# ATP-dependent clpX-like chaperone, mitochondrial (Clpx) in Mus musculus [Q9JHS4] (entries 1 to 184 of 369)

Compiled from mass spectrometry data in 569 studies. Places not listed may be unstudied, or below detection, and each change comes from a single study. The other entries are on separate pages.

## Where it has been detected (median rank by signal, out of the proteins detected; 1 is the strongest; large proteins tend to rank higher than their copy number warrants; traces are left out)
• CGR8 cells | rank 390 of 6000 (1 study)
• colon epithelium (Mus musculus with Citrobacter rodentium) | rank 520 of 6300 (1 study)
• diaphragm | rank 650 of 6100 (1 study)
• N9 microglia | rank 760 of 6300 (1 study)
• NSC-34 cells | rank 850 of 6300 (1 study)
• B16 cells | rank 800 of 5600 (1 study)
• KP-1 cells | rank 650 of 3600 (1 study)
• mini-oocytes | rank 900 of 6000 (1 study)
• lymph node T cells | rank 970 of 7000 (1 study)
• hepatoma cells | rank 1100 of 8600 (1 study)
• KPK cells | rank 770 of 3700 (1 study)
• primary neurons | rank 1300 of 9200 (1 study)
• LLC cells | rank 990 of 5500 (1 study)
• hepatocytes | rank 970 of 5300 (4 studies, 410 to 1100)
• gastric epithelial cells | rank 900 of 4400 (1 study)
• cardiomyocytes | rank 860 of 3900 (2 studies, 760 to 970)
• kidney tubules | rank 1100 of 6100 (2 studies)
• pluripotent stem cells | rank 1200 of 7000 (1 study)
• spermatogonia | rank 1100 of 5900 (2 studies, 880 to 1400)
• cultured hippocampal neurons | rank 990 of 4400 (1 study)
• intestinal crypts | rank 980 of 4100 (1 study)
• liver | rank 1100 of 4800 (89 studies, middle half 800 to 1400)
• morula | rank 890 of 3300 (3 studies, 880 to 1500)
• osteoclasts | rank 930 of 3400 (1 study)
• mammary xenograft tumor (Homo sapiens with Mus musculus) | rank 1500 of 8100 (1 study)
• E0771 cells | rank 1300 of 6000 (1 study)
• Y1 cells | rank 950 of 3400 (1 study)
• ML-1 cells | rank 1400 of 7000 (1 study)
• embryo head | rank 1400 of 7400 (1 study)
• fibroblasts | rank 1300 of 6400 (2 studies, 1200 to 1400)
• heart left ventricle | rank 1100 of 4200 (5 studies, 790 to 1800)
• full-grown oocytes | rank 1100 of 4200 (1 study)
• heart infarct border zone | rank 920 of 2900 (1 study)
• spinal cord stem cell cultures | rank 1200 of 4900 (1 study)
• ovary | rank 1500 of 6900 (2 studies, 790 to 2100)
• cortical astrocytes | rank 1400 of 6500 (1 study)
• pancreas | rank 1500 of 7000 (3 studies, 740 to 2400)
• tenocytes | rank 1400 of 6200 (1 study)
• brown adipose tissue | rank 1100 of 3800 (12 studies, middle half 920 to 1200)
• primary hepatocytes | rank 1300 of 4900 (2 studies, 1100 to 1500)
• adipose tissue | rank 1500 of 6500 (1 study)
• kidney | rank 1300 of 5100 (25 studies, middle half 1100 to 1500)
• pancreatic islets | rank 1600 of 7200 (4 studies, 1200 to 2600)
• B16-F10 cells | rank 1700 of 7400 (1 study)
• cortical cultures (Mus musculus with Human alphaherpesvirus 1) | rank 1200 of 4100 (1 study)
• gastruloids | rank 1400 of 5000 (1 study)
• MH22a cells | rank 1600 of 6300 (1 study)
• spinal cord neural stem cells | rank 1500 of 5400 (1 study)
• colon epithelial cells | rank 1400 of 4700 (5 studies, 950 to 2200)
• spinal cord macrophages | rank 1900 of 8400 (1 study)
• activated splenocytes | rank 1500 of 5000 (1 study)
• blastocyst | rank 1400 of 4400 (3 studies, 880 to 1400)
• IMG microglial cells | rank 1800 of 7700 (2 studies, 1800 to 1900)
• heart | rank 1300 of 4200 (26 studies, middle half 1000 to 1800)
• 8-cell embryo | rank 1300 of 3900 (2 studies, 1100 to 1500)
• sperm | rank 1400 of 4600 (2 studies, 1100 to 1700)
• CD8+ T cells | rank 1700 of 6600 (13 studies, middle half 1600 to 2400)
• Th17 cells | rank 1400 of 4600 (2 studies, 1000 to 1900)
• left atrium | rank 1600 of 5300 (2 studies, 1300 to 1900)
• Neuro-2a cells | rank 1800 of 6900 (3 studies, 980 to 2200)
• LM3 cells | rank 1700 of 5800 (1 study)
• embryonic stem cells | rank 1600 of 5000 (23 studies, middle half 1200 to 1700)
• spermatocytes | rank 1900 of 7000 (1 study)
• NIH-3T3 cells | rank 1600 of 5300 (6 studies, 1100 to 2400)
• blood progenitor cells | rank 2100 of 8300 (1 study)
• Th2 cells | rank 1900 of 7200 (2 studies, 1300 to 2500)
• right ventricle | rank 1600 of 4900 (3 studies, 1000 to 1800)
• J774A.1 cells | rank 1800 of 5900 (1 study)
• primary myoblasts | rank 1600 of 5000 (2 studies, 1100 to 2200)
• reprogrammed hepatocytes | rank 1400 of 3800 (1 study)
• immortalized bone marrow-derived macrophages | rank 1500 of 4400 (5 studies, 1100 to 2800)
• intestinal organoids | rank 1600 of 4600 (3 studies, 1200 to 1900)
• small intestine epithelium | rank 1500 of 4200 (2 studies, 1200 to 1900)
• round spermatids | rank 1900 of 6100 (2 studies, 1700 to 2000)
• embryonic fibroblasts | rank 1800 of 5900 (22 studies, middle half 1600 to 2200)
• GT1-7 cells | rank 1500 of 3700 (1 study)
• kidney medullary cells | rank 1600 of 4200 (1 study)
• pancreatic epithelial cells | rank 1800 of 5400 (1 study)
• right atrium | rank 1800 of 5500 (2 studies, 1600 to 2000)
• cortical neurons (Mus musculus with West Nile virus) | rank 1700 of 4800 (1 study)
• retinal progenitor cells | rank 1700 of 4700 (1 study)
• somites | rank 2100 of 7500 (1 study)
• anterior presomitic mesoderm | rank 2100 of 7500 (1 study)
• CLU177 cells | rank 1600 of 4100 (1 study)
• left ventricle | rank 1700 of 4800 (5 studies, 980 to 1900)
• glomeruli | rank 2400 of 9700 (1 study)
• head | rank 1900 of 5800 (1 study)
• cytotoxic T cells | rank 2000 of 6600 (5 studies, 1500 to 2500)
• posterior presomitic mesoderm | rank 2100 of 7400 (1 study)
• Purkinje cells | rank 1300 of 2600 (1 study)
• glomerulus | rank 1800 of 5100 (4 studies, 1400 to 3900)
• MPC3 cells | rank 1300 of 2500 (1 study)
• intestinal epithelial cells | rank 2200 of 7300 (1 study)
• gonadal adipose tissue | rank 2000 of 6400 (1 study)
• neuroblastoma tumor | rank 2300 of 8200 (2 studies)
• RAW264.7 cells | rank 1900 of 5300 (3 studies, 1800 to 2000)
• BMA3.1A7 cells | rank 1900 of 5500 (1 study)
• cortical cultures | rank 1700 of 4200 (1 study)
• abscess interface (Mus musculus with Staphylococcus aureus) | rank 1200 of 2200 (1 study)
• jejunum | rank 1900 of 5400 (3 studies, 1900 to 3600)
• neural stem cells | rank 1600 of 4000 (3 studies, 1200 to 2300)
• embryonic cerebral cortex | rank 2000 of 6200 (2 studies, 1800 to 2300)
• activated B cells | rank 2300 of 7800 (2 studies, 1900 to 2800)
• MEF cells | rank 1900 of 5100 (1 study)
• forebrain | rank 2300 of 7600 (1 study)
• hematopoietic progenitor cells | rank 2200 of 6600 (1 study)
• T-cell blasts | rank 1700 of 4100 (1 study)
• iKras PDAC cells | rank 1900 of 5100 (1 study)
• Ba/F3 cells | rank 1900 of 4900 (3 studies, 1700 to 2000)
• T cells | rank 2200 of 6800 (2 studies, 1200 to 3300)
• Hoxb8-derived macrophages | rank 1900 of 5100 (2 studies, 1500 to 2400)
• MIN6 cells | rank 2000 of 5600 (2 studies, 2000 to 2100)
• podocytes | rank 2000 of 5500 (2 studies, 1700 to 2300)
• C2C12 cells | rank 2100 of 6100 (2 studies, 2100 to 2200)
• lymph node fibroblastic reticular cells | rank 1400 of 2800 (1 study)
• corpus callosum | rank 2000 of 5100 (2 studies, 470 to 3400)
• BV-2 cells | rank 2100 of 6100 (4 studies, 1100 to 2400)
• B cells | rank 2100 of 6000 (3 studies, 1400 to 3700)
• type II pneumocytes | rank 1100 of 1600 (1 study)
• intestine | rank 2400 of 7600 (3 studies, 1500 to 3100)
• pancreatic cancer cells | rank 2300 of 7100 (1 study)
• aorta | rank 1900 of 4400 (3 studies, 940 to 2700)
• mIMCD-3 cells | rank 2000 of 5100 (2 studies, 1800 to 2200)
• bone marrow-derived dendritic cells | rank 1400 of 2600 (1 study)
• skin fibroblasts | rank 2100 of 5400 (1 study)
• skeletal muscle fibers | rank 1200 of 1800 (1 study)
• soleus muscle | rank 2000 of 4900 (4 studies, 1200 to 2700)
• colon absorptive progenitor cells | rank 1200 of 1600 (1 study)
• Pfa1 embryonic fibroblasts | rank 1500 of 2800 (1 study)
• oocytes | rank 2000 of 4700 (2 studies, 1700 to 2300)
• MutuDC cells | rank 2300 of 6400 (1 study)
• RAW264.7 cells (Mus musculus with Streptococcus suis) | rank 1500 of 2800 (1 study)
• subcutaneous adipose tissue | rank 2300 of 6200 (2 studies, 2200 to 2400)
• lung tumor-derived cells | rank 1200 of 1800 (1 study)
• small cell lung cancer cells | rank 2200 of 5700 (1 study)
• visceral adipose tissue | rank 2300 of 6300 (2 studies, 2100 to 2500)
• bEnd.3 cells | rank 2100 of 5300 (2 studies, 1900 to 2400)
• muscle satellite cells | rank 1500 of 2700 (1 study)
• Hepa 1-6 cells | rank 2300 of 6100 (2 studies, 1500 to 3200)
• Pfa1 cells | rank 1900 of 4100 (1 study)
• pre-B cells | rank 1600 of 3100 (1 study)
• bone marrow inflammatory monocytes | rank 2400 of 6700 (1 study)
• lung fibroblasts | rank 2500 of 7100 (1 study)
• preCFU-E bone marrow progenitors | rank 2000 of 4400 (1 study)
• cardiac endothelial cells | rank 1400 of 2100 (1 study)
• natural killer cells | rank 2000 of 4600 (1 study)
• bone marrow-derived macrophages | rank 2400 of 6200 (8 studies, middle half 2200 to 2900)
• AML12 cells | rank 1900 of 4100 (3 studies, 1700 to 2100)
• cortical neurons | rank 2300 of 5800 (6 studies, 1200 to 3700)
• pelvis | rank 2400 of 6100 (1 study)
• embryo | rank 2200 of 5400 (2 studies, 1500 to 2900)
• immortalized macrophages | rank 2100 of 4900 (1 study)
• spleen | rank 2600 of 7500 (9 studies, middle half 2300 to 2800)
• liver sinusoidal endothelial cells | rank 2500 of 6500 (1 study)
• macrophages | rank 2300 of 5500 (2 studies, 1900 to 2600)
• testis | rank 2500 of 6600 (6 studies, 2100 to 3600)
• alveolar type 2 cells | rank 1900 of 3700 (1 study)
• renal proximal tubule cells | rank 1400 of 2000 (1 study)
• femur | rank 2500 of 6200 (1 study)
• gonadal white adipocytes | rank 2800 of 7600 (1 study)
• thymus | rank 2800 of 7800 (3 studies, 2100 to 3500)
• γδT17 cells | rank 2500 of 6100 (1 study)
• hippocampal neurons | rank 2800 of 7300 (2 studies, 2600 to 3000)
• late 2-cell embryo | rank 2400 of 5200 (2 studies, 2100 to 2600)
• muscle | rank 1900 of 3500 (2 studies, 1800 to 2100)
• NCU10K cells | rank 2000 of 3600 (1 study)
• pancreatic cancer organoids | rank 2400 of 5100 (1 study)
• submandibular gland | rank 2100 of 3900 (1 study)
• brainstem | rank 1900 of 3300 (1 study)
• colon (Mus musculus with Citrobacter rodentium) | rank 2300 of 4700 (1 study)
• reticulocytes | rank 1700 of 2700 (1 study)
• splenic red pulp macrophages | rank 2700 of 6400 (1 study)
• bone marrow pro/pre-B cells | rank 2200 of 4200 (1 study)
• epididymal white adipose tissue | rank 2700 of 6200 (3 studies, 1300 to 3400)
• tibialis anterior muscle | rank 1900 of 3000 (1 study)
• thalamus | rank 3200 of 8800 (1 study)
• bone marrow-derived dendritic cells (Mus musculus with Murine coronavirus) | rank 1700 of 2600 (1 study)
• lung adenocarcinoma cells | rank 2600 of 5500 (1 study)
• neural retina | rank 2700 of 6200 (2 studies, 2300 to 3100)
• forearm bone | rank 2800 of 6400 (1 study)
• small intestine | rank 2700 of 6000 (2 studies, 2000 to 3400)
• naive CD4+ T cells | rank 2300 of 4500 (1 study)
• large intestine | rank 3000 of 7300 (1 study)
• back skin | rank 2100 of 3600 (1 study)